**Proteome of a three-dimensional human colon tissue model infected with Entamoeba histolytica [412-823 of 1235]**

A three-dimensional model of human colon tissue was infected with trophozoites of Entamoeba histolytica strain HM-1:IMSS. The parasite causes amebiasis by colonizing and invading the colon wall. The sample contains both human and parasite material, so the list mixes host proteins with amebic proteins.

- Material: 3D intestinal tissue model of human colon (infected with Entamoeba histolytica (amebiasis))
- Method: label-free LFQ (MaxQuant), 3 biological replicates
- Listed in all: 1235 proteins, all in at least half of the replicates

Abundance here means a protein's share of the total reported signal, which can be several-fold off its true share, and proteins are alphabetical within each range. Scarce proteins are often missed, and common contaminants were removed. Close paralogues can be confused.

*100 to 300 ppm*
gene	protein_name	organism
ACAT2	Acetyl-CoA acetyltransferase, cytosolic	Homo sapiens
ACO1	Cytoplasmic aconitate hydratase	Homo sapiens
ACTR2	Actin-related protein 2	Homo sapiens
ACTR3	Actin-related protein 3	Homo sapiens
AK2	Adenylate kinase 2, mitochondrial	Homo sapiens
AKR1A1	Aldo-keto reductase family 1 member A1	Homo sapiens
AKR1B1	Aldo-keto reductase family 1 member B1	Homo sapiens
AKR1C1	Aldo-keto reductase family 1 member C1	Homo sapiens
AKR7A2	Aflatoxin B1 aldehyde reductase member 2	Homo sapiens
ALPG	Alkaline phosphatase, germ cell type	Homo sapiens
ALYREF	THO complex subunit 4	Homo sapiens
ANP32B	Acidic leucine-rich nuclear phosphoprotein 32 family member B	Homo sapiens
ANXA3	Annexin A3	Homo sapiens
AOC3	Amine oxidase [copper-containing] 3	Homo sapiens
APEX1	DNA repair nuclease/redox regulator APEX1	Homo sapiens
ARPC1B	Actin-related protein 2/3 complex subunit 1B	Homo sapiens
ARPC2	Actin-related protein 2/3 complex subunit 2	Homo sapiens
ARPC3	Actin-related protein 2/3 complex subunit 3	Homo sapiens
ARPC4	Actin-related protein 2/3 complex subunit 4	Homo sapiens
AS	Sulfate adenylyltransferase	Entamoeba histolytica
ASAH1	Acid ceramidase	Homo sapiens
ATP1B1	Sodium/potassium-transporting ATPase subunit beta-1	Homo sapiens
ATP5F1A	ATP synthase F(1) complex subunit alpha, mitochondrial	Homo sapiens
ATP6V1A	V-type proton ATPase catalytic subunit A	Homo sapiens
ATP6V1B2/ATP6V1B1	V-type proton ATPase subunit B, brain isoform	Homo sapiens
BAIAP2L1	BAR/IMD domain-containing adapter protein 2-like 1	Homo sapiens
BANF1	Barrier-to-autointegration factor	Homo sapiens
BCAM	Basal cell adhesion molecule	Homo sapiens
BPNT1	3'(2'),5'-bisphosphate nucleotidase 1	Homo sapiens
CA2	Carbonic anhydrase 2	Homo sapiens
CACYBP	Calcyclin-binding protein	Homo sapiens
CALM3/CALM2/CALM1	Calmodulin-3	Homo sapiens
CALML4	Calmodulin-like protein 4	Homo sapiens
CAND1	Cullin-associated NEDD8-dissociated protein 1	Homo sapiens
CANX	Calnexin	Homo sapiens
CAPZA1	F-actin-capping protein subunit alpha-1	Homo sapiens
CAT	Catalase	Homo sapiens
CD2AP	CD2-associated protein	Homo sapiens
CD9	CD9 antigen	Homo sapiens
CDH1	Cadherin-1	Homo sapiens
CDH5	Cadherin-5	Homo sapiens
CEACAM7	Cell adhesion molecule CEACAM7	Homo sapiens
CFB	Complement factor B	Homo sapiens
CFD	Complement factor D	Homo sapiens
CL6EHI_002160	Transketolase putative	Entamoeba histolytica
CL6EHI_004550	Calcium-regulated actin-bundling protein C-terminal domain-containing protein	Entamoeba histolytica
CL6EHI_005890	60S ribosomal protein L3 putative	Entamoeba histolytica
CL6EHI_006860	60S ribosomal protein L5 putative	Entamoeba histolytica
CL6EHI_009680	40S ribosomal protein S18, putative	Entamoeba histolytica
CL6EHI_014030	NAD(P) transhydrogenase subunit alpha, putative	Entamoeba histolytica
CL6EHI_021360	TCTP domain-containing protein	Entamoeba histolytica
CL6EHI_023360	Alpha-amylase family protein	Entamoeba histolytica
CL6EHI_026340	Thioredoxin putative	Entamoeba histolytica
CL6EHI_030820	Actin-related protein 2/3 complex subunit 4	Entamoeba histolytica
CL6EHI_039020	Actobindin putative	Entamoeba histolytica
CL6EHI_049690	Galactose-specific adhesin light subunit putative	Entamoeba histolytica
CL6EHI_050520	Uncharacterized protein	Entamoeba histolytica
CL6EHI_057670	20 kDa antigen	Entamoeba histolytica
CL6EHI_071590	Protein disulfide isomerase putative	Entamoeba histolytica
CL6EHI_077500	Galactose-specific adhesin 170kD subunit	Entamoeba histolytica
CL6EHI_081410	40S ribosomal protein SA	Entamoeba histolytica
CL6EHI_083620	Uncharacterized protein	Entamoeba histolytica
CL6EHI_088020	Alcohol dehydrogenase putative	Entamoeba histolytica
CL6EHI_091250	Arp2/3 complex 34 kDa subunit	Entamoeba histolytica
CL6EHI_093900	DEAD/DEAH box helicase, putative	Entamoeba histolytica
CL6EHI_094120	Actin-related protein 2/3 complex subunit	Entamoeba histolytica
CL6EHI_096420	LIM Zinc finger domain containing protein	Entamoeba histolytica
CL6EHI_098800	NAD-dependent epimerase/dehydratase domain-containing protein	Entamoeba histolytica
CL6EHI_111050	Actin-like protein putative	Entamoeba histolytica
CL6EHI_119540	Eukaryotic translation elongation factor 1 gamma putative	Entamoeba histolytica
CL6EHI_130960	Purine nucleoside phosphorylase putative	Entamoeba histolytica
CL6EHI_140740	Sulfotransferase	Entamoeba histolytica
CL6EHI_147570	Rho GDP exchange inhibitor, putative	Entamoeba histolytica
CL6EHI_148790	Gal galnac lectin light subunit	Entamoeba histolytica
CL6EHI_160980	Uncharacterized protein	Entamoeba histolytica
CL6EHI_164890	Rab GDP dissociation inhibitor	Entamoeba histolytica
CL6EHI_167300	Grainin 1	Entamoeba histolytica
CL6EHI_176820	N-acetylmuraminidase putative	Entamoeba histolytica
CL6EHI_182670	Enhancer binding protein 2 putative	Entamoeba histolytica
CL6EHI_186480	Eukaryotic translation initiation factor 5A	Entamoeba histolytica
CL6EHI_189930	Calcium-regulated actin-bundling protein C-terminal domain-containing protein	Entamoeba histolytica
CL6EHI_194520	LIM Zinc finger domain containing protein	Entamoeba histolytica
CL6EHI_198930	Actin putative	Entamoeba histolytica
CLEC11A	C-type lectin domain family 11 member A	Homo sapiens
CLIC4	Chloride intracellular channel protein 4	Homo sapiens
CLIC5	Chloride intracellular channel protein 5	Homo sapiens
COL1A2	Collagen alpha-2(I) chain	Homo sapiens
COPB1	Coatomer subunit beta	Homo sapiens
COPG1	Coatomer subunit gamma-1	Homo sapiens
CRABP2	Cellular retinoic acid-binding protein 2	Homo sapiens
CSTB	Cystatin-B	Homo sapiens
CTNNA1	Catenin alpha-1	Homo sapiens
CTSA	Lysosomal protective protein	Homo sapiens
CTSC	Dipeptidyl peptidase 1	Homo sapiens
CTSG	Cathepsin G	Homo sapiens
CTTN	Src substrate cortactin	Homo sapiens
CUTA	Protein CutA	Homo sapiens
DARS1	Aspartate--tRNA ligase, cytoplasmic	Homo sapiens
DDAH1	N(G),N(G)-dimethylarginine dimethylaminohydrolase 1	Homo sapiens
DHX9	ATP-dependent RNA helicase A	Homo sapiens
DPEP1	Dipeptidase 1	Homo sapiens
DPP7	Dipeptidyl peptidase 2	Homo sapiens
DYNC1H1	Cytoplasmic dynein 1 heavy chain 1	Homo sapiens
DYNLL1	Dynein light chain 1, cytoplasmic	Homo sapiens
ECHS1	Enoyl-CoA hydratase, mitochondrial	Homo sapiens
EEF1B2	Elongation factor 1-beta	Homo sapiens
EHD1	EH domain-containing protein 1	Homo sapiens
EHI_039190	Aldose reductase, putative	Entamoeba histolytica
EHI_142190	WD repeat protein 2, putative	Entamoeba histolytica
EhnifS	Cysteine desulfurase putative	Entamoeba histolytica
EIF2S3/EIF2S3B	Eukaryotic translation initiation factor 2 subunit 3	Homo sapiens
EIF3A	Eukaryotic translation initiation factor 3 subunit A	Homo sapiens
EIF4A2	Eukaryotic initiation factor 4A-II	Homo sapiens
EIF4H	Eukaryotic translation initiation factor 4H	Homo sapiens
EML4	Echinoderm microtubule-associated protein-like 4	Homo sapiens
ENO2	Gamma-enolase	Homo sapiens
EPCAM	Epithelial cell adhesion molecule	Homo sapiens
EPRS1	Bifunctional glutamate/proline--tRNA ligase	Homo sapiens
ERH	Enhancer of rudimentary homolog	Homo sapiens
ERP29	Endoplasmic reticulum resident protein 29	Homo sapiens
ESD	S-formylglutathione hydrolase	Homo sapiens
ETFA	Electron transfer flavoprotein subunit alpha, mitochondrial	Homo sapiens
ETFB	Electron transfer flavoprotein subunit beta	Homo sapiens
F10	Coagulation factor X	Homo sapiens
F11	Coagulation factor XI	Homo sapiens
FAM3C	Protein FAM3C	Homo sapiens
FKBP3	Peptidyl-prolyl cis-trans isomerase FKBP3	Homo sapiens
FKBP4	Peptidyl-prolyl cis-trans isomerase FKBP4	Homo sapiens
FLNC	Filamin-C	Homo sapiens
FMOD	Fibromodulin	Homo sapiens
FSTL3	Follistatin-related protein 3	Homo sapiens
GALE	UDP-glucose 4-epimerase	Homo sapiens
GALM	Galactose mutarotase	Homo sapiens
GARS1	Glycine--tRNA ligase	Homo sapiens
GDI1	Rab GDP dissociation inhibitor alpha	Homo sapiens
GLRX	Glutaredoxin-1	Homo sapiens
GLUD1/GLUD2	Glutamate dehydrogenase 1, mitochondrial	Homo sapiens
GNB2	Guanine nucleotide-binding protein G(I)/G(S)/G(T) subunit beta-2	Homo sapiens
GNG12	Guanine nucleotide-binding protein G(I)/G(S)/G(O) subunit gamma-12	Homo sapiens
GNPDA1	Glucosamine-6-phosphate deaminase 1	Homo sapiens
GOLM1	Golgi membrane protein 1	Homo sapiens
GOT1	Aspartate aminotransferase, cytoplasmic	Homo sapiens
GOT2	Aspartate aminotransferase, mitochondrial	Homo sapiens
GPA33	Cell surface A33 antigen	Homo sapiens
grainin	Grainin 2	Entamoeba histolytica
GSR	Glutathione reductase, mitochondrial	Homo sapiens
GSS	Glutathione synthetase	Homo sapiens
H1-0	Histone H1.0	Homo sapiens
H1-5	Histone H1.5	Homo sapiens
H2AZ2/H2AZ1	Histone H2A.V	Homo sapiens
HADHB	Trifunctional enzyme subunit beta, mitochondrial	Homo sapiens
HDGF	Hepatoma-derived growth factor	Homo sapiens
HEPH	Hephaestin	Homo sapiens
HEXA	Beta-hexosaminidase subunit alpha	Homo sapiens
HKDC1	Hexokinase HKDC1	Homo sapiens
HLA-A	HLA class I histocompatibility antigen, A alpha chain	Homo sapiens
HMGA1	High mobility group protein HMG-I/HMG-Y	Homo sapiens
HMGB2	High mobility group protein B2	Homo sapiens
HNRNPAB	Heterogeneous nuclear ribonucleoprotein A/B	Homo sapiens
HNRNPF	Heterogeneous nuclear ribonucleoprotein F	Homo sapiens
HNRNPH3	Heterogeneous nuclear ribonucleoprotein H3	Homo sapiens
HNRNPM	Heterogeneous nuclear ribonucleoprotein M	Homo sapiens
HSPB1	Heat shock protein beta-1	Homo sapiens
HXK1	Phosphotransferase	Entamoeba histolytica
ICAM1	Intercellular adhesion molecule 1	Homo sapiens
IGF2	Insulin-like growth factor 2	Homo sapiens
IGF2R	Cation-independent mannose-6-phosphate receptor	Homo sapiens
IGFBP1	Insulin-like growth factor-binding protein 1	Homo sapiens
IGFBP4	Insulin-like growth factor-binding protein 4	Homo sapiens
ILF2	Interleukin enhancer-binding factor 2	Homo sapiens
ILF3	Interleukin enhancer-binding factor 3	Homo sapiens
ITGB1	Integrin beta-1	Homo sapiens
KHDRBS1	KH domain-containing, RNA-binding, signal transduction-associated protein 1	Homo sapiens
KHSRP	Far upstream element-binding protein 2	Homo sapiens
KIF5B	Kinesin-1 heavy chain	Homo sapiens
LGALS4	Galectin-4	Homo sapiens
LMNB1	Lamin-B1	Homo sapiens
LRP1	Prolow-density lipoprotein receptor-related protein 1	Homo sapiens
LRRC59	Leucine-rich repeat-containing protein 59	Homo sapiens
MACROH2A1	Core histone macro-H2A.1	Homo sapiens
MAPRE1	Microtubule-associated protein RP/EB family member 1	Homo sapiens
MARCKS	Myristoylated alanine-rich C-kinase substrate	Homo sapiens
Mdh1	Malate dehydrogenase	Entamoeba histolytica
MPI	Mannose-6-phosphate isomerase	Homo sapiens
MSN	Moesin	Homo sapiens
MTHFD1	C-1-tetrahydrofolate synthase, cytoplasmic	Homo sapiens
MTPN	Myotrophin	Homo sapiens
MUC3A/MUC3B	Mucin-3A	Homo sapiens
MVP	Major vault protein	Homo sapiens
MYO1A	Unconventional myosin-Ia	Homo sapiens
MYO1B	Unconventional myosin-Ib	Homo sapiens
MYO6	Unconventional myosin-VI	Homo sapiens
NAMPT	Nicotinamide phosphoribosyltransferase	Homo sapiens
NAXE	NAD(P)H-hydrate epimerase	Homo sapiens
NEU1	Sialidase-1	Homo sapiens
NONO	Non-POU domain-containing octamer-binding protein	Homo sapiens
NPC2	NPC intracellular cholesterol transporter 2	Homo sapiens
NSFL1C	NSFL1 cofactor p47	Homo sapiens
NUCB1	Nucleobindin-1	Homo sapiens
NUTF2	Nuclear transport factor 2	Homo sapiens
OAT	Ornithine aminotransferase, mitochondrial	Homo sapiens
OLA1	Obg-like ATPase 1	Homo sapiens
OTUB1	Ubiquitin thioesterase OTUB1	Homo sapiens
PA2G4	Proliferation-associated protein 2G4	Homo sapiens
PABPC1	Polyadenylate-binding protein 1	Homo sapiens
PAFAH1B1	Platelet-activating factor acetylhydrolase IB subunit beta	Homo sapiens
PAFAH1B2	Platelet-activating factor acetylhydrolase IB subunit alpha2	Homo sapiens
PAM	Peptidyl-glycine alpha-amidating monooxygenase	Homo sapiens
PCBD1	Pterin-4-alpha-carbinolamine dehydratase	Homo sapiens
PCBP2	Poly(rC)-binding protein 2	Homo sapiens
PCMT1	Protein-L-isoaspartate(D-aspartate) O-methyltransferase	Homo sapiens
PCNA	Proliferating cell nuclear antigen	Homo sapiens
PDCD10	Programmed cell death protein 10	Homo sapiens
PDCD6IP	Programmed cell death 6-interacting protein	Homo sapiens
PDIA4	Protein disulfide-isomerase A4	Homo sapiens
PDLIM1	PDZ and LIM domain protein 1	Homo sapiens
PDXK	Pyridoxal kinase	Homo sapiens
PDZK1/PDZK1P1	Na(+)/H(+) exchange regulatory cofactor NHE-RF3	Homo sapiens
PGLS	6-phosphogluconolactonase	Homo sapiens
PGM	Phosphoglucomutase	Entamoeba histolytica
PGM3	Phosphoacetylglucosamine mutase	Homo sapiens
PHB1	Prohibitin 1	Homo sapiens
PHB2	Prohibitin-2	Homo sapiens
PHGDH	D-3-phosphoglycerate dehydrogenase	Homo sapiens
PLCB3	1-phosphatidylinositol 4,5-bisphosphate phosphodiesterase beta-3	Homo sapiens
PLIN3	Perilipin-3	Homo sapiens
PLS3	Plastin-3	Homo sapiens
PNPO	Pyridoxine-5'-phosphate oxidase	Homo sapiens
PPT1	Palmitoyl-protein thioesterase 1	Homo sapiens
PRAP1	Proline-rich acidic protein 1	Homo sapiens
PRKCSH	Glucosidase 2 subunit beta	Homo sapiens
PROCR	Endothelial protein C receptor	Homo sapiens
PROS1	Vitamin K-dependent protein S	Homo sapiens
PSMA3	Proteasome subunit alpha type-3	Homo sapiens
PSMA4	Proteasome subunit alpha type-4	Homo sapiens
PSMB1	Proteasome subunit beta type-1	Homo sapiens
PSMB2	Proteasome subunit beta type-2	Homo sapiens
PSMD2	26S proteasome non-ATPase regulatory subunit 2	Homo sapiens
PSMD6	26S proteasome non-ATPase regulatory subunit 6	Homo sapiens
PSMD7	26S proteasome non-ATPase regulatory subunit 7	Homo sapiens
PSPH	Phosphoserine phosphatase	Homo sapiens
PTGES3	Prostaglandin E synthase 3	Homo sapiens
PTGR1	Prostaglandin reductase 1	Homo sapiens
PTMA	Prothymosin alpha	Homo sapiens
PVR	Poliovirus receptor	Homo sapiens
RAB11A/RAB11B	Ras-related protein Rab-11A	Homo sapiens
RAB1A	Ras-related protein Rab-1A	Homo sapiens
RAB7A	Ras-related protein Rab-7a	Homo sapiens
RACG	Rho-related protein racG	Entamoeba histolytica
RALA	Ras-related protein Ral-A	Homo sapiens
RARS1	Arginine--tRNA ligase, cytoplasmic	Homo sapiens
RBMX/RBMXL1	RNA-binding motif protein, X chromosome	Homo sapiens
RNASET2	Ribonuclease T2	Homo sapiens
RNH1	Ribonuclease inhibitor	Homo sapiens
RPL10/RPL10L	Large ribosomal subunit protein uL16	Homo sapiens
RPL12	Large ribosomal subunit protein uL11	Homo sapiens
RPL13	Large ribosomal subunit protein eL13	Homo sapiens
RPL13A	Large ribosomal subunit protein uL13	Homo sapiens
RPL14	Large ribosomal subunit protein eL14	Homo sapiens
RPL17	Large ribosomal subunit protein uL22	Homo sapiens
RPL19	Large ribosomal subunit protein eL19	Homo sapiens
RPL22	Large ribosomal subunit protein eL22	Homo sapiens
RPL23	Large ribosomal subunit protein uL14	Homo sapiens
RPL23A	Large ribosomal subunit protein uL23	Homo sapiens
RPL26/RPL26L1	Large ribosomal subunit protein uL24	Homo sapiens
RPL27	Large ribosomal subunit protein eL27	Homo sapiens
RPL27A	Large ribosomal subunit protein uL15	Homo sapiens
RPL29	Large ribosomal subunit protein eL29	Homo sapiens
RPL30	Large ribosomal subunit protein eL30	Homo sapiens
RPL34	Large ribosomal subunit protein eL34	Homo sapiens
RPL4	Large ribosomal subunit protein uL4	Entamoeba histolytica
RPL6	Large ribosomal subunit protein eL6	Homo sapiens
RPLP2	Large ribosomal subunit protein P2	Homo sapiens
RPN1	Dolichyl-diphosphooligosaccharide--protein glycosyltransferase subunit 1	Homo sapiens
RPRD1B	Regulation of nuclear pre-mRNA domain-containing protein 1B	Homo sapiens
RPS10	Small ribosomal subunit protein eS10	Homo sapiens
RPS11	Small ribosomal subunit protein uS17	Homo sapiens
RPS13	Small ribosomal subunit protein uS15	Homo sapiens
RPS15	Small ribosomal subunit protein uS19	Homo sapiens
RPS16	Small ribosomal subunit protein uS9	Homo sapiens
RPS17	Small ribosomal subunit protein eS17	Homo sapiens
RPS18	Small ribosomal subunit protein uS13	Homo sapiens
RPS19	Small ribosomal subunit protein eS19	Homo sapiens
RPS20	Small ribosomal subunit protein uS10	Homo sapiens
RPS21	Small ribosomal subunit protein eS21	Homo sapiens
RPS23	Small ribosomal subunit protein uS12	Homo sapiens
RPS24	Small ribosomal subunit protein eS24	Homo sapiens
RPS25	Small ribosomal subunit protein eS25	Homo sapiens
RPS28	Small ribosomal subunit protein eS28	Homo sapiens
RPS3	Small ribosomal subunit protein uS3	Homo sapiens
RPS5	Small ribosomal subunit protein uS7	Homo sapiens
RRBP1	Ribosome-binding protein 1	Homo sapiens
RTCB	RNA-splicing ligase RtcB homolog	Homo sapiens
S100A4	Protein S100-A4	Homo sapiens
SCARB1	Scavenger receptor class B member 1	Homo sapiens
SCRN1	Secernin-1	Homo sapiens
SCRN2	Secernin-2	Homo sapiens
SDF4	45 kDa calcium-binding protein	Homo sapiens
SEC23A	Protein transport protein Sec23A	Homo sapiens
SEPTIN2	Septin-2	Homo sapiens
SEPTIN7	Septin-7	Homo sapiens
SEPTIN9	Septin-9	Homo sapiens
SERPINH1	Serpin H1	Homo sapiens
SKP1	S-phase kinase-associated protein 1	Homo sapiens
SLC25A5	ADP/ATP translocase 2	Homo sapiens
SLC26A2	Sulfate transporter	Homo sapiens
SLC3A1	Amino acid transporter heavy chain SLC3A1	Homo sapiens
SNRPD1	Small nuclear ribonucleoprotein Sm D1	Homo sapiens
SNRPD3	Small nuclear ribonucleoprotein Sm D3	Homo sapiens
SNRPN/SNRPB	Small nuclear ribonucleoprotein-associated protein N	Homo sapiens
SORD	Sorbitol dehydrogenase	Homo sapiens
SPINT2	Kunitz-type protease inhibitor 2	Homo sapiens
SRSF3	Serine/arginine-rich splicing factor 3	Homo sapiens
SSB	Lupus La protein	Homo sapiens
ST13/ST13P4/ST13P5	Hsc70-interacting protein	Homo sapiens
STARD10	START domain-containing protein 10	Homo sapiens
STC1	Stanniocalcin-1	Homo sapiens
STMN1	Stathmin	Homo sapiens
STXBP2	Syntaxin-binding protein 2	Homo sapiens
SYNCRIP	Heterogeneous nuclear ribonucleoprotein Q	Homo sapiens
TCP1	T-complex protein 1 subunit alpha	Homo sapiens
TFF1	Trefoil factor 1	Homo sapiens
TFF3	Trefoil factor 3	Homo sapiens
THBS1	Thrombospondin-1	Homo sapiens
TIMP2	Metalloproteinase inhibitor 2	Homo sapiens
TPD52L2	Tumor protein D54	Homo sapiens
TRIM28	Transcription intermediary factor 1-beta	Homo sapiens
TSN	Translin	Homo sapiens
TSPAN8	Tetraspanin-8	Homo sapiens
TUBB2B	Tubulin beta-2B chain	Homo sapiens
TUFM	Elongation factor Tu, mitochondrial	Homo sapiens
TXNDC5	Thioredoxin domain-containing protein 5	Homo sapiens
UBE2L3/UBE2L5	Ubiquitin-conjugating enzyme E2 L3	Homo sapiens
UBE2N	Ubiquitin-conjugating enzyme E2 N	Homo sapiens
UBE2V1	Ubiquitin-conjugating enzyme E2 variant 1	Homo sapiens
UCHL1	Ubiquitin carboxyl-terminal hydrolase isozyme L1	Homo sapiens
UGDH	UDP-glucose 6-dehydrogenase	Homo sapiens
USH1C	Harmonin	Homo sapiens
USP14	Ubiquitin carboxyl-terminal hydrolase 14	Homo sapiens
VDAC2	Non-selective voltage-gated ion channel VDAC2	Homo sapiens
VTA1	Vacuolar protein sorting-associated protein VTA1 homolog	Homo sapiens
XPO1	Exportin-1	Homo sapiens
YWHAH	14-3-3 protein eta	Homo sapiens

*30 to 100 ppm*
gene	description	matched_species
ACSF2	Medium-chain acyl-CoA ligase ACSF2, mitochondrial	Homo sapiens
ACTR1A	Alpha-centractin	Homo sapiens
ADK	Adenosine kinase	Homo sapiens
ALDH7A1	Alpha-aminoadipic semialdehyde dehydrogenase	Homo sapiens
APRT	Adenine phosphoribosyltransferase	Homo sapiens
ATOX1	Copper transport protein ATOX1	Homo sapiens
BLMH	Bleomycin hydrolase	Homo sapiens
CALU	Calumenin	Homo sapiens
CAPG	Macrophage-capping protein	Homo sapiens
CAPZA2	F-actin-capping protein subunit alpha-2	Homo sapiens
CARHSP1	Calcium-regulated heat-stable protein 1	Homo sapiens
CL6EHI_000590	40S ribosomal protein S6	Entamoeba histolytica
CL6EHI_010570	Calcium-regulated actin-bundling protein C-terminal domain-containing protein	Entamoeba histolytica
CL6EHI_030710	60S ribosomal protein L12 putative	Entamoeba histolytica
CL6EHI_166490	Alcohol dehydrogenase putative	Entamoeba histolytica
CL6EHI_177620	Calcium binding family protein	Entamoeba histolytica
CL6EHI_179980	60S acidic ribosomal protein P2, putative	Entamoeba histolytica
CLTB	Clathrin light chain B	Homo sapiens
COPB2	Coatomer subunit beta'	Homo sapiens
COPE	Coatomer subunit epsilon	Homo sapiens
COX4I1	Cytochrome c oxidase subunit 4 isoform 1, mitochondrial	Homo sapiens
CP5	Cysteine proteinase	Entamoeba histolytica
cpbf6	Cysteine protease binding protein family 6	Entamoeba histolytica
CS	Citrate synthase, mitochondrial	Homo sapiens
CYCS	Cytochrome c	Homo sapiens
DDAH2	Putative hydrolase DDAH2	Homo sapiens
DKK1	Dickkopf-related protein 1	Homo sapiens
G3BP1	Ras GTPase-activating protein-binding protein 1	Homo sapiens
G6PD	Glucose-6-phosphate 1-dehydrogenase	Homo sapiens
GGT1/GGT3P/GGT2P	Glutathione hydrolase 1 proenzyme	Homo sapiens
HSD17B2	17-beta-hydroxysteroid dehydrogenase type 2	Homo sapiens
LAMC2	Laminin subunit gamma-2	Homo sapiens
LSR	Lipolysis-stimulated lipoprotein receptor	Homo sapiens
LY75	Lymphocyte antigen 75	Homo sapiens
MUC2	Mucin-2	Homo sapiens
NAPRT	Nicotinate phosphoribosyltransferase	Homo sapiens
NEDD8	Ubiquitin-like protein NEDD8	Homo sapiens
NIBAN2	Protein Niban 2	Homo sapiens
NME1	Nucleoside diphosphate kinase A	Homo sapiens
NUDC	Nuclear migration protein nudC	Homo sapiens
PARP1	Poly [ADP-ribose] polymerase 1	Homo sapiens
PDLIM5	PDZ and LIM domain protein 5	Homo sapiens
PGM1	Phosphoglucomutase-1	Homo sapiens
PPP2CA/PPP2CB	Serine/threonine-protein phosphatase 2A catalytic subunit alpha isoform	Homo sapiens
PRPS1/PRPS2/PRPS1L1	Ribose-phosphate pyrophosphokinase 1	Homo sapiens
PSMB4	Proteasome subunit beta type-4	Homo sapiens
PSMC2	26S proteasome regulatory subunit 7	Homo sapiens
PSMC3	26S proteasome regulatory subunit 6A	Homo sapiens
PSMC4	26S proteasome regulatory subunit 6B	Homo sapiens
PSMC6	26S proteasome regulatory subunit 10B	Homo sapiens
RAD23B	UV excision repair protein RAD23 homolog B	Homo sapiens
RALB	Ras-related protein Ral-B	Homo sapiens
RPL18A	Large ribosomal subunit protein eL20	Homo sapiens
RPL28	Large ribosomal subunit protein eL28	Homo sapiens
RPL35	Large ribosomal subunit protein uL29	Homo sapiens
RPS14	Small ribosomal subunit protein uS11	Homo sapiens
RUVBL1	RuvB-like 1	Homo sapiens
SARG	Specifically androgen-regulated gene protein	Homo sapiens
SEPTIN11	Septin-11	Homo sapiens
SNRPD2	Small nuclear ribonucleoprotein Sm D2	Homo sapiens
SNRPE	Small nuclear ribonucleoprotein E	Homo sapiens
STK26	Serine/threonine-protein kinase 26	Homo sapiens
TARS1	Threonine--tRNA ligase 1, cytoplasmic	Homo sapiens
TMED10	Transmembrane emp24 domain-containing protein 10	Homo sapiens
USP5	Ubiquitin carboxyl-terminal hydrolase 5	Homo sapiens
VAPA	Vesicle-associated membrane protein-associated protein A	Homo sapiens
XPNPEP1	Xaa-Pro aminopeptidase 1	Homo sapiens
XPNPEP2	Xaa-Pro aminopeptidase 2	Homo sapiens
YBX1/YBX3	Y-box-binding protein 1	Homo sapiens